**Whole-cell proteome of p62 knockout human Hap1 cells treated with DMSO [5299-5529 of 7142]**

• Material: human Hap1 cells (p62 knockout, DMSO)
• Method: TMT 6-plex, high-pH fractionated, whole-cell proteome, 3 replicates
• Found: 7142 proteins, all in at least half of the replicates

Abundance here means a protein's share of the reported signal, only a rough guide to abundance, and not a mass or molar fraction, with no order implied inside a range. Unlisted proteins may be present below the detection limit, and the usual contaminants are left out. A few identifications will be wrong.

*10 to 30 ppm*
gene	accession	name
ABHD15	Q6UXT9	Protein ABHD15
ABHD18	Q0P651	Protein ABHD18
ABL2	P42684	Tyrosine-protein kinase ABL2
AEN	Q8WTP8	Apoptosis-enhancing nuclease
AGPAT1	Q99943	1-acyl-sn-glycerol-3-phosphate acyltransferase alpha
AGRN	O00468	Agrin
ALG12	Q9BV10	Dol-P-Man:Man(7)GlcNAc(2)-PP-Dol alpha-1,6-mannosyltransferase
ALKBH2	Q6NS38	DNA oxidative demethylase ALKBH2
ANK2	Q01484	Ankyrin-2
APH1B	Q8WW43	Gamma-secretase subunit APH-1B
APPBP2	Q92624	Amyloid protein-binding protein 2
ARL15	Q9NXU5	ADP-ribosylation factor-like protein 15
ASF1A	Q9Y294	Histone chaperone ASF1A
ATP10D	Q9P241	Phospholipid-transporting ATPase VD
ATPAF2	Q8N5M1	ATP synthase mitochondrial F1 complex assembly factor 2
ATRAID	Q6UW56	All-trans retinoic acid-induced differentiation factor
ATXN7L3B	Q96GX2	Ataxin-7-like protein 3B
B2M	P61769	Beta-2-microglobulin
BDH1	Q02338	D-beta-hydroxybutyrate dehydrogenase, mitochondrial
BOD1	Q96IK1	Biorientation of chromosomes in cell division protein 1
BOLA3	Q53S33	BolA-like protein 3
C14orf119	Q9NWQ9	Uncharacterized protein C14orf119
CASP8AP2	Q9UKL3	CASP8-associated protein 2
CAV1	Q03135	Caveolin-1
CCDC167	Q9P0B6	Coiled-coil domain-containing protein 167
CCDC88C	Q9P219	Protein Daple
CD58	P19256	Lymphocyte function-associated antigen 3
CDCA4	Q9BXL8	Cell division cycle-associated protein 4
CDK13	Q14004	Cyclin-dependent kinase 13
CENPM	Q9NSP4	Centromere protein M
CEP85	Q6P2H3	Centrosomal protein of 85 kDa
CHML	P26374	Rab proteins geranylgeranyltransferase component A 2
CHPT1	Q8WUD6	Cholinephosphotransferase 1
CHTF18	Q8WVB6	Chromosome transmission fidelity protein 18 homolog
CLN6	Q9NWW5	Ceroid-lipofuscinosis neuronal protein 6
CNST	Q6PJW8	Consortin
COG5	Q9UP83	Conserved oligomeric Golgi complex subunit 5
COG7	P83436	Conserved oligomeric Golgi complex subunit 7
COL4A6	Q14031	Collagen alpha-6(IV) chain
COQ2	Q96H96	4-hydroxybenzoate polyprenyltransferase, mitochondrial
COX19	Q49B96	Cytochrome c oxidase assembly protein COX19
CRLS1	Q9UJA2	Cardiolipin synthase (CMP-forming)
CST3	P01034	Cystatin-C
CYREN	Q9BWK5	Cell cycle regulator of non-homologous end joining
DCUN1D3	Q8IWE4	DCN1-like protein 3
DHX34	Q14147	Probable ATP-dependent RNA helicase DHX34
DIPK1B	Q5VUD6	Divergent protein kinase domain 1B
DMD	P11532	Dystrophin
DNAL1	Q4LDG9	Dynein axonemal light chain 1
DPAGT1	Q9H3H5	UDP-N-acetylglucosamine--dolichyl-phosphate N-acetylglucosaminephosphotransferase
DUSP12	Q9UNI6	Dual specificity protein phosphatase 12
DUSP3	P51452	Dual specificity protein phosphatase 3
ELL	P55199	RNA polymerase II elongation factor ELL
EML1	O00423	Echinoderm microtubule-associated protein-like 1
EP300	Q09472	Histone acetyltransferase p300
EPB41L1	Q9H4G0	Band 4.1-like protein 1
ERCC5	P28715	DNA excision repair protein ERCC-5
F2RL1	P55085	Proteinase-activated receptor 2
FAM174B	Q3ZCQ3	Membrane protein FAM174B
FBXW9	Q5XUX1	F-box/WD repeat-containing protein 9
FMNL2	Q96PY5	Formin-like protein 2
GALNT11	Q8NCW6	Polypeptide N-acetylgalactosaminyltransferase 11
GASK1B	Q6UWH4	Golgi-associated kinase 1B
GATB	O75879	Glutamyl-tRNA(Gln) amidotransferase subunit B, mitochondrial
GEMIN8	Q9NWZ8	Gem-associated protein 8
GGA1	Q9UJY5	ADP-ribosylation factor-binding protein GGA1
GLI3	P10071	Transcriptional activator GLI3
GPATCH2	Q9NW75	G patch domain-containing protein 2
GPRC5C	Q9NQ84	G-protein coupled receptor family C group 5 member C
GPSM1	Q86YR5	G-protein-signaling modulator 1
GSN	P06396	Gelsolin
GTF2H5	Q6ZYL4	General transcription factor IIH subunit 5
GULP1	Q9UBP9	PTB domain-containing engulfment adapter protein 1
HACL1	Q9UJ83	2-hydroxyacyl-CoA lyase 1
HDHD2	Q9H0R4	Haloacid dehalogenase-like hydrolase domain-containing protein 2
HELZ	P42694	Probable helicase with zinc finger domain
HJURP	Q8NCD3	Holliday junction recognition protein
HMGCL	P35914	Hydroxymethylglutaryl-CoA lyase, mitochondrial
HNMT	P50135	Histamine N-methyltransferase
HSDL1	Q3SXM5	Inactive hydroxysteroid dehydrogenase-like protein 1
HSP90AB4P	Q58FF6	Putative heat shock protein HSP 90-beta 4
IFT172	Q9UG01	Intraflagellar transport protein 172 homolog
ING3	Q9NXR8	Inhibitor of growth protein 3
IREB2	P48200	Iron-responsive element-binding protein 2
ISCA2	Q86U28	Iron-sulfur cluster assembly 2 homolog, mitochondrial
KAT5	Q92993	Histone acetyltransferase KAT5
KLHL18	O94889	Kelch-like protein 18
KMT5A	Q9NQR1	N-lysine methyltransferase KMT5A
LIAT1	Q6ZQX7	Protein LIAT1
LIMD2	Q9BT23	LIM domain-containing protein 2
LLGL2	Q6P1M3	LLGL scribble cell polarity complex component 2
LRCH4	O75427	Leucine-rich repeat and calponin homology domain-containing protein 4
LRIF1	Q5T3J3	Ligand-dependent nuclear receptor-interacting factor 1
LSM1	O15116	U6 snRNA-associated Sm-like protein LSm1
LSM5	Q9Y4Y9	U6 snRNA-associated Sm-like protein LSm5
LYPLA2	O95372	Acyl-protein thioesterase 2
MANEA	Q5SRI9	Glycoprotein endo-alpha-1,2-mannosidase
MAPK9	P45984	Mitogen-activated protein kinase 9
MAPKAPK2	P49137	MAP kinase-activated protein kinase 2
MAPRE3	Q9UPY8	Microtubule-associated protein RP/EB family member 3
MARCHF6	O60337	E3 ubiquitin-protein ligase MARCHF6
MARK2	Q7KZI7	Serine/threonine-protein kinase MARK2
MBIP	Q9NS73	MAP3K12-binding inhibitory protein 1
MED25	Q71SY5	Mediator of RNA polymerase II transcription subunit 25
MED29	Q9NX70	Mediator of RNA polymerase II transcription subunit 29
MEGF9	Q9H1U4	Multiple epidermal growth factor-like domains protein 9
MEIS1	O00470	Homeobox protein Meis1
MEX3B	Q6ZN04	RNA-binding protein MEX3B
MFSD8	Q8NHS3	Major facilitator superfamily domain-containing protein 8
MGAT4B	Q9UQ53	Alpha-1,3-mannosyl-glycoprotein 4-beta-N-acetylglucosaminyltransferase B
MIF4GD	A9UHW6	MIF4G domain-containing protein
MRPL27	Q9P0M9	Large ribosomal subunit protein bL27m
MRPL30	Q8TCC3	Large ribosomal subunit protein uL30m
MTMR14	Q8NCE2	Phosphatidylinositol-3,5-bisphosphate 3-phosphatase MTMR14
MTMR4	Q9NYA4	Phosphatidylinositol-3,5-bisphosphate 3-phosphatase MTMR4
MTRES1	Q9P0P8	Mitochondrial transcription rescue factor 1
MTRR	Q9UBK8	Methionine synthase reductase
N4BP2	Q86UW6	NEDD4-binding protein 2
NAA16	Q6N069	N-alpha-acetyltransferase 16, NatA auxiliary subunit
NAA40	Q86UY6	N-alpha-acetyltransferase 40
NADK	O95544	NAD kinase
NAP1L5	Q96NT1	Nucleosome assembly protein 1-like 5
NCKIPSD	Q9NZQ3	NCK-interacting protein with SH3 domain
NDE1	Q9NXR1	Nuclear distribution protein nudE homolog 1
NDUFC1	O43677	NADH dehydrogenase [ubiquinone] 1 subunit C1, mitochondrial
NFKB2	Q00653	Nuclear factor NF-kappa-B p100 subunit
NIN	Q8N4C6	Ninein
NKIRAS1	Q9NYS0	NF-kappa-B inhibitor-interacting Ras-like protein 1
NOL3	O60936	Nucleolar protein 3
NRF1	Q16656	Nuclear respiratory factor 1
NSUN6	Q8TEA1	tRNA (cytosine(72)-C(5))-methyltransferase NSUN6
ORC1	Q13415	Origin recognition complex subunit 1
ORMDL3	Q8N138	ORM1-like protein 3
OSTC	Q9NRP0	Oligosaccharyltransferase complex subunit OSTC
PALM2AKAP2	Q9Y2D5	PALM2-AKAP2 fusion protein
PCBP4	P57723	Poly(rC)-binding protein 4
PCCB	P05166	Propionyl-CoA carboxylase beta chain, mitochondrial
PEPD	P12955	Xaa-Pro dipeptidase
PER3	P56645	Period circadian protein homolog 3
PEX13	Q92968	Peroxisomal membrane protein PEX13
PGM2L1	Q6PCE3	Glucose 1,6-bisphosphate synthase
PIMREG	Q9BSJ6	Protein PIMREG
PITPNC1	Q9UKF7	Cytoplasmic phosphatidylinositol transfer protein 1
PLP2	Q04941	Proteolipid protein 2
PNKP	Q96T60	Bifunctional polynucleotide phosphatase/kinase
PNMA1	Q8ND90	Paraneoplastic antigen Ma1
POFUT1	Q9H488	GDP-fucose protein O-fucosyltransferase 1
POLR2K	P53803	DNA-directed RNA polymerases I, II, and III subunit RPABC4
PPP1CC	P36873	Serine/threonine-protein phosphatase PP1-gamma catalytic subunit
PPP3CC	P48454	Serine/threonine-protein phosphatase 2B catalytic subunit gamma isoform
PRKD1	Q15139	Serine/threonine-protein kinase D1
PRKX/PRKY	P51817	cAMP-dependent protein kinase catalytic subunit PRKX
PRMT7	Q9NVM4	Protein arginine N-methyltransferase 7
PRR14L	Q5THK1	Protein PRR14L
PTER	Q96BW5	N-acetyltaurine hydrolase
PTPMT1	Q8WUK0	Phosphatidylglycerophosphatase and protein-tyrosine phosphatase 1
PWWP2A	Q96N64	PWWP domain-containing protein 2A
QPRT	Q15274	Nicotinate-nucleotide pyrophosphorylase [carboxylating]
R3HCC1L	Q7Z5L2	Coiled-coil domain-containing protein R3HCC1L
RAB20	Q9NX57	Ras-related protein Rab-20
RAPGEF1	Q13905	Rap guanine nucleotide exchange factor 1
RFX3	P48380	Transcription factor RFX3
RHBDF2	Q6PJF5	Inactive rhomboid protein 2
RNF170	Q96K19	E3 ubiquitin-protein ligase RNF170
RNF185	Q96GF1	E3 ubiquitin-protein ligase RNF185
RNFT2	Q96EX2	E3 ubiquitin-protein ligase RNFT2
ROR2	Q01974	Tyrosine-protein kinase transmembrane receptor ROR2
RPS6KB1	P23443	Ribosomal protein S6 kinase beta-1
RTL6	Q6ICC9	Retrotransposon Gag-like protein 6
SAC3D1	A6NKF1	SAC3 domain-containing protein 1
SATB1	Q01826	DNA-binding protein SATB1
SCFD2	Q8WU76	Sec1 family domain-containing protein 2
SELENOI	Q9C0D9	Ethanolaminephosphotransferase 1
SELENOM	Q8WWX9	Selenoprotein M
SGPP1	Q9BX95	Sphingosine-1-phosphate phosphatase 1
SH3BGRL2	Q9UJC5	SH3 domain-binding glutamic acid-rich-like protein 2
SHC1	P29353	SHC-transforming protein 1
SIK3	Q9Y2K2	Serine/threonine-protein kinase SIK3
SIX4	Q9UIU6	Homeobox protein SIX4
SKA2	Q8WVK7	Spindle and kinetochore-associated protein 2
SLC10A4	Q96EP9	Sodium/bile acid cotransporter 4
SLC20A1	Q8WUM9	Sodium-dependent phosphate transporter 1
SLC30A6	Q6NXT4	Zinc transporter 6
SLC31A1	O15431	High affinity copper uptake protein 1
SLC39A1	Q9NY26	Zinc transporter ZIP1
SLC66A2	Q8N2U9	Solute carrier family 66 member 2
SLC7A6OS	Q96CW6	Probable RNA polymerase II nuclear localization protein SLC7A6OS
SMCO4	Q9NRQ5	Single-pass membrane and coiled-coil domain-containing protein 4
SMYD2	Q9NRG4	N-lysine methyltransferase SMYD2
SNRPE	P62304	Small nuclear ribonucleoprotein E
SNX7	Q9UNH6	Sorting nexin-7
SNX9	Q9Y5X1	Sorting nexin-9
SRF	P11831	Serum response factor
SS18	Q15532	Protein SSXT
ST6GAL1	P15907	Beta-galactoside alpha-2,6-sialyltransferase 1
STAT5B/STAT5A	P51692	Signal transducer and activator of transcription 5B
STK11	Q15831	Serine/threonine-protein kinase STK11
SVIP	Q8NHG7	Small VCP/p97-interacting protein
TASOR	Q9UK61	Protein TASOR
TBCEL	Q5QJ74	Tubulin-specific chaperone cofactor E-like protein
TFAP4	Q01664	Transcription factor AP-4
TIMM10B	Q9Y5J6	Mitochondrial import inner membrane translocase subunit Tim10 B
TMEM120B	A0PK00	Transmembrane protein 120B
TMEM167B	Q9NRX6	Protein kish-B
TMEM181	Q9P2C4	Transmembrane protein 181
TMEM237	Q96Q45	Transmembrane protein 237
TMEM41A	Q96HV5	Transmembrane protein 41A
TMEM50A	O95807	Transmembrane protein 50A
TMUB1	Q9BVT8	Transmembrane and ubiquitin-like domain-containing protein 1
TPMT	P51580	Thiopurine S-methyltransferase
TRIM47	Q96LD4	E3 ubiquitin-protein ligase TRIM47
TSEN54	Q7Z6J9	tRNA-splicing endonuclease subunit Sen54
TTC39C	Q8N584	Tetratricopeptide repeat protein 39C
TUBGCP5	Q96RT8	Gamma-tubulin complex component 5
UBE2F	Q969M7	NEDD8-conjugating enzyme UBE2F
UPP1	Q16831	Uridine phosphorylase 1
USP33	Q8TEY7	Ubiquitin carboxyl-terminal hydrolase 33
USP4	Q13107	Ubiquitin carboxyl-terminal hydrolase 4
VEZF1	Q14119	Vascular endothelial zinc finger 1
WASHC2C	Q9Y4E1	WASH complex subunit 2C
XK	P51811	Endoplasmic reticulum membrane adapter protein XK
XPA	P23025	DNA repair protein complementing XP-A cells
ZDHHC4	Q9NPG8	Palmitoyltransferase ZDHHC4
ZDHHC7	Q9NXF8	Palmitoyltransferase ZDHHC7
ZFP36L2	P47974	mRNA decay activator protein ZFP36L2
ZNF219	Q9P2Y4	Zinc finger protein 219
ZNF330	Q9Y3S2	Zinc finger protein 330
ZNF721	Q8TF20	Zinc finger protein 721
ZNF8	P17098	Zinc finger protein 8
ZNG1B/ZNG1A	Q8IUF1	Zinc-regulated GTPase metalloprotein activator 1B
ZNHIT2	Q9UHR6	Zinc finger HIT domain-containing protein 2